== C-myc binding protein (OSJNBb0049A16.4), Oryza sativa ==

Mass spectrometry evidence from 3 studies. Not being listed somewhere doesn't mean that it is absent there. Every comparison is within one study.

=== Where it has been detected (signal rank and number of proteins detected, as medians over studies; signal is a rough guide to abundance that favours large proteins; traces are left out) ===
* cultured cells; rank 800 of 1900 (1 study)
* seed; rank 3100 of 6000 (1 study)
* leaf; rank 4600 of 7700 (2 studies, 3600 to 5500)